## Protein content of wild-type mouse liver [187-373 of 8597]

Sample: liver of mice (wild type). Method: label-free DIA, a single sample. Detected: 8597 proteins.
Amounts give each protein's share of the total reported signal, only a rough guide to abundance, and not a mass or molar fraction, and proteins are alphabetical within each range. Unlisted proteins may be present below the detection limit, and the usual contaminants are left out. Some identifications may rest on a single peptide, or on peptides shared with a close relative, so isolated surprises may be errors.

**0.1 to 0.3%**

| gene name | protein id | description |
| --- | --- | --- |
| Aldh1a1 | P24549 | Aldehyde dehydrogenase 1A1 |
| Aldh4a1 | Q8CHT0 | Delta-1-pyrroline-5-carboxylate dehydrogenase, mitochondrial |
| Aldh7a1 | Q9DBF1 | Alpha-aminoadipic semialdehyde dehydrogenase |
| Cox6c | Q9CPQ1 | Cytochrome c oxidase subunit 6C |
| Glul | P15105 | Glutamine synthetase |
| Hsd17b4 | P51660 | Peroxisomal multifunctional enzyme type 2 |
| Lap3 | Q9CPY7 | Cytosol aminopeptidase |
| Nme2 | Q01768 | Nucleoside diphosphate kinase B |
| Rpl13 | P47963 | Large ribosomal subunit protein eL13 |
| Rpl35 | Q6ZWV7 | Large ribosomal subunit protein uL29 |
| Rps2 | P25444 | Small ribosomal subunit protein uS5 |
| Rps25 | P62852 | Small ribosomal subunit protein eS25 |
| Rps3a | P97351 | Small ribosomal subunit protein eS1 |
| Slc25a13 | Q9QXX4 | Electrogenic aspartate/glutamate antiporter SLC25A13, mitochondrial |
| Sult2a1 | P52843 | Sulfotransferase 2A1 |
| Tmt1b | Q9DD20 | Thiol S-methyltransferase TMT1B |
| Trim62 | Q80V85 | E3 ubiquitin-protein ligase TRIM62 |
| Znf106 | O88466 | Zinc finger protein 106 |

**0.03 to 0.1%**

| symbol | accession | description |
| --- | --- | --- |
| Aass | Q99K67 | Alpha-aminoadipic semialdehyde synthase, mitochondrial |
| Acaa1a | Q921H8 | 3-ketoacyl-CoA thiolase A, peroxisomal |
| Aco1 | P28271 | Cytoplasmic aconitate hydratase |
| Adh7 | Q64437 | All-trans-retinol dehydrogenase [NAD(+)] ADH7 |
| Akr1a1 | Q9JII6 | Aldo-keto reductase family 1 member A1 |
| Akr1c13 | Q8VC28 | Aldo-keto reductase family 1 member C13 |
| Aldh1a7 | O35945 | Aldehyde dehydrogenase, cytosolic 1 |
| Aldh1b1 | Q9CZS1 | Aldehyde dehydrogenase X, mitochondrial |
| Amacr | O09174 | Alpha-methylacyl-CoA racemase |
| Anp32a | O35381 | Acidic leucine-rich nuclear phosphoprotein 32 family member A |
| Anxa6 | P14824 | Annexin A6 |
| Api5 | O35841 | Apoptosis inhibitor 5 |
| Apoe | P08226 | Apolipoprotein E |
| Aqp1 | Q02013 | Aquaporin-1 |
| Arf1 | P84078 | ADP-ribosylation factor 1 |
| Asgr1 | P34927 | Asialoglycoprotein receptor 1 |
| Atp5po | Q9DB20 | ATP synthase peripheral stalk subunit OSCP, mitochondrial |
| Bphl | Q8R164 | Serine hydrolase BPHL |
| Calm1/Calm2/Calm3 | P0DP26 | Calmodulin-1 |
| Canx | P35564 | Calnexin |
| Cbr1 | P48758 | Carbonyl reductase [NADPH] 1 |
| Cbs | Q91WT9 | Cystathionine beta-synthase |
| Ces1 | Q8VCC2 | Liver carboxylesterase 1 |
| Ces2a | Q8QZR3 | Pyrethroid hydrolase Ces2a |
| Ces2e | Q8BK48 | Pyrethroid hydrolase Ces2e |
| Cltc | Q68FD5 | Clathrin heavy chain 1 |
| Cox6b1 | P56391 | Cytochrome c oxidase subunit 6B1 |
| Cpox | P36552 | Oxygen-dependent coproporphyrinogen-III oxidase, mitochondrial |
| Cryz | P47199 | Quinone oxidoreductase |
| Cs | Q9CZU6 | Citrate synthase, mitochondrial |
| Cycs | P62897 | Cytochrome c, somatic |
| Cyp1a2 | P00186 | Cytochrome P450 1A2 |
| Cyp2c37 | P56654 | Cytochrome P450 2C37 |
| Cyp2c40 | P56657 | Cytochrome P450 2C40 |
| Cyp2c50 | Q91X77 | Cytochrome P450 2C50 |
| Cyp2d10 | P24456 | Cytochrome P450 2D10 |
| Cyp2f2 | P33267 | Cytochrome P450 2F2 |
| Dbi | P31786 | Acyl-CoA-binding protein |
| Dbt | P53395 | Lipoamide acyltransferase component of branched-chain alpha-keto acid dehydrogenase complex, mitochondrial |
| Ddost | O54734 | Dolichyl-diphosphooligosaccharide--protein glycosyltransferase 48 kDa subunit |
| Decr1 | Q9CQ62 | 2,4-dienoyl-CoA reductase [(3E)-enoyl-CoA-producing], mitochondrial |
| Dhrs4 | Q99LB2 | Dehydrogenase/reductase SDR family member 4 |
| Dld | O08749 | Dihydrolipoyl dehydrogenase, mitochondrial |
| Dlst | Q9D2G2 | Dihydrolipoyllysine-residue succinyltransferase component of 2-oxoglutarate dehydrogenase complex, mitochondrial |
| Dpys | Q9EQF5 | Dihydropyrimidinase |
| Eef1g | Q9D8N0 | Elongation factor 1-gamma |
| Ehhadh | Q9DBM2 | Peroxisomal bifunctional enzyme |
| Eif5a | P63242 | Eukaryotic translation initiation factor 5A-1 |
| Ero1a | Q8R180 | ERO1-like protein alpha |
| Esd | Q9R0P3 | S-formylglutathione hydrolase |
| Etfb | Q9DCW4 | Electron transfer flavoprotein subunit beta |
| Fabp4 | P04117 | Fatty acid-binding protein, adipocyte |
| Fh | P97807 | Fumarate hydratase, mitochondrial |
| Fmo1 | P50285 | Flavin-containing monooxygenase 1 |
| Fmo5 | P97872 | Flavin-containing monooxygenase 5 |
| Ftcd | Q91XD4 | Formimidoyltransferase-cyclodeaminase |
| Galk1 | Q9R0N0 | Galactokinase |
| Gatd3 | Q9D172 | Glutamine amidotransferase-like class 1 domain-containing protein 3, mitochondrial |
| Gcdh | Q60759 | Glutaryl-CoA dehydrogenase, mitochondrial |
| Gk | Q64516 | Glycerol kinase |
| Glo1 | Q9CPU0 | Lactoylglutathione lyase |
| Got1 | P05201 | Aspartate aminotransferase, cytoplasmic |
| Gpt | Q8QZR5 | Alanine aminotransferase 1 |
| Gulo | P58710 | L-gulonolactone oxidase |
| Haao | Q78JT3 | 3-hydroxyanthranilate 3,4-dioxygenase |
| Hacl1 | Q9QXE0 | 2-hydroxyacyl-CoA lyase 1 |
| Hagh | Q99KB8 | Hydroxyacylglutathione hydrolase, mitochondrial |
| Hao1 | Q9WU19 | 2-Hydroxyacid oxidase 1 |
| Hmgcl | P38060 | Hydroxymethylglutaryl-CoA lyase, mitochondrial |
| Hnrnpa2b1 | O88569 | Heterogeneous nuclear ribonucleoproteins A2/B1 |
| Hnrnpa3 | Q8BG05 | Heterogeneous nuclear ribonucleoprotein A3 |
| Hpx | Q91X72 | Hemopexin |
| Hsd17b10 | O08756 | 3-hydroxyacyl-CoA dehydrogenase type-2 |
| Hsd17b13 | Q8VCR2 | 17-beta-hydroxysteroid dehydrogenase 13 |
| Hsd17b2 | P51658 | Estradiol 17-beta-dehydrogenase 2 |
| Hsd3b3 | P26150 | 3 beta-hydroxysteroid dehydrogenase/Delta 5-->4-isomerase type 3 |
| Idh2 | P54071 | Isocitrate dehydrogenase [NADP], mitochondrial |
| Inmt | P40936 | Indolethylamine N-methyltransferase |
| Khk | P97328 | Ketohexokinase |
| Lman1 | Q9D0F3 | Protein ERGIC-53 |
| Lsm3 | P62311 | U6 snRNA-associated Sm-like protein LSm3 |
| Maob | Q8BW75 | Amine oxidase [flavin-containing] B |
| Mtco2 | P00405 | Cytochrome c oxidase subunit 2 |
| Mttp | O08601 | Microsomal triglyceride transfer protein large subunit |
| Ncl | P09405 | Nucleolin |
| Ndufa4 | Q62425 | Cytochrome c oxidase subunit NDUFA4 |
| Ndufs4 | Q9CXZ1 | NADH dehydrogenase [ubiquinone] iron-sulfur protein 4, mitochondrial |
| Nnt | Q61941 | NAD(P) transhydrogenase, mitochondrial |
| Nop56 | Q9D6Z1 | Nucleolar protein 56 |
| Oat | P29758 | Ornithine aminotransferase, mitochondrial |
| Park7 | Q99LX0 | Parkinson disease protein 7 homolog |
| Pbld2 | Q9CXN7 | Phenazine biosynthesis-like domain-containing protein 2 |
| Pcca | Q91ZA3 | Propionyl-CoA carboxylase alpha chain, mitochondrial |
| Pdia4 | P08003 | Protein disulfide-isomerase A4 |
| Pdia6 | Q922R8 | Protein disulfide-isomerase A6 |
| Pdlim1 | O70400 | PDZ and LIM domain protein 1 |
| Pecr | Q99MZ7 | Peroxisomal trans-2-enoyl-CoA reductase |
| Pfn1 | P62962 | Profilin-1 |
| Pgam1 | Q9DBJ1 | Phosphoglycerate mutase 1 |
| Pgam2 | O70250 | Phosphoglycerate mutase 2 |
| Pgrmc2 | Q80UU9 | Membrane-associated progesterone receptor component 2 |
| Pklr | P53657 | Pyruvate kinase PKLR |
| Pnp | P23492 | Purine nucleoside phosphorylase |
| Pon1 | P52430 | Serum paraoxonase/arylesterase 1 |
| Por | P37040 | NADPH--cytochrome P450 reductase |
| Ppa1 | Q9D819 | Inorganic pyrophosphatase |
| Prdx3 | P20108 | Thioredoxin-dependent peroxide reductase, mitochondrial |
| Psmb7 | P70195 | Proteasome subunit beta type-7 |
| Psme1 | P97371 | Proteasome activator complex subunit 1 |
| Pygl | Q9ET01 | Glycogen phosphorylase, liver form |
| Q91V76 | Q91V76 | Ester hydrolase C11orf54 homolog |
| Rab7a | P51150 | Ras-related protein Rab-7a |
| Rack1 | P68040 | Small ribosomal subunit protein RACK1 |
| Rbp1 | Q00915 | Retinol-binding protein 1 |
| Rdh16 | O54909 | Retinol dehydrogenase 16 |
| Rdx | P26043 | Radixin |
| Rpl10a | P53026 | Large ribosomal subunit protein uL1 |
| Rpl14 | Q9CR57 | Large ribosomal subunit protein eL14 |
| Rpl17 | Q9CPR4 | Large ribosomal subunit protein uL22 |
| Rpl18 | P35980 | Large ribosomal subunit protein eL18 |
| Rpl26 | P61255 | Large ribosomal subunit protein uL24 |
| Rpl27 | P61358 | Large ribosomal subunit protein eL27 |
| Rpl3 | P27659 | Large ribosomal subunit protein uL3 |
| Rpl31 | P62900 | Large ribosomal subunit protein eL31 |
| Rpl38 | Q9JJI8 | Large ribosomal subunit protein eL38 |
| Rpl39 | P62892 | Large ribosomal subunit protein eL39 |
| Rpl5 | P47962 | Large ribosomal subunit protein uL18 |
| Rpl8 | P62918 | Large ribosomal subunit protein uL2 |
| Rplp2 | P99027 | Large ribosomal subunit protein P2 |
| Rpn1 | Q91YQ5 | Dolichyl-diphosphooligosaccharide--protein glycosyltransferase subunit 1 |
| Rps14 | P62264 | Small ribosomal subunit protein uS11 |
| Rps15a | P62245 | Small ribosomal subunit protein uS8 |
| Rps16 | P14131 | Small ribosomal subunit protein uS9 |
| Rps20 | P60867 | Small ribosomal subunit protein uS10 |
| Rps21 | Q9CQR2 | Small ribosomal subunit protein eS21 |
| Rps27a | P62983 | Ubiquitin-ribosomal protein eS31 fusion protein |
| Rps28 | P62858 | Small ribosomal subunit protein eS28 |
| Rps4x | P62702 | Small ribosomal subunit protein eS4 |
| Rrbp1 | Q99PL5 | Ribosome-binding protein 1 |
| Rttn | Q8R4Y8 | Rotatin |
| Sdhb | Q9CQA3 | Succinate dehydrogenase [ubiquinone] iron-sulfur subunit, mitochondrial |
| Sds | Q8VBT2 | L-serine dehydratase/L-threonine deaminase |
| Slc25a20 | Q9Z2Z6 | Mitochondrial carnitine/acylcarnitine carrier protein |
| Snx4 | Q91YJ2 | Sorting nexin-4 |
| Sod2 | P09671 | Superoxide dismutase [Mn], mitochondrial |
| Spef2 | Q8C9J3 | Sperm flagellar protein 2 |
| Spr | Q64105 | Sepiapterin reductase |
| Ssr1 | Q9CY50 | Translocon-associated protein subunit alpha |
| Stard10 | Q9JMD3 | START domain-containing protein 10 |
| Suox | Q8R086 | Sulfite oxidase, mitochondrial |
| Taldo1 | Q93092 | Transaldolase |
| Tgm2 | P21981 | Protein-glutamine gamma-glutamyltransferase 2 |
| Tkt | P40142 | Transketolase |
| Tmem205 | Q91XE8 | Transmembrane protein 205 |
| Tpt1 | P63028 | Translationally-controlled tumor protein |
| Ttc38 | A3KMP2 | Tetratricopeptide repeat protein 38 |
| Ttr | P07309 | Transthyretin |
| Tuba4a | P68368 | Tubulin alpha-4A chain |
| Tubb2a | Q7TMM9 | Tubulin beta-2A chain |
| Tufm | Q8BFR5 | Elongation factor Tu, mitochondrial |
| Ubash3b | Q8BGG7 | Ubiquitin-associated and SH3 domain-containing protein B |
| Ugt3a2 | Q8JZZ0 | UDP-glucuronosyltransferase 3A2 |
| Uqcr10 | Q8R1I1 | Cytochrome b-c1 complex subunit 9 |
| Uqcrb | Q9D855 | Cytochrome b-c1 complex subunit 7 |
| Uqcrfs1 | Q9CR68 | Cytochrome b-c1 complex subunit Rieske, mitochondrial |
| Urah | Q9CRB3 | 5-hydroxyisourate hydrolase |
| Vapb | Q9QY76 | Vesicle-associated membrane protein-associated protein B |
| Vcp | Q01853 | Transitional endoplasmic reticulum ATPase |
| Ywhaz | P63101 | 14-3-3 protein zeta/delta |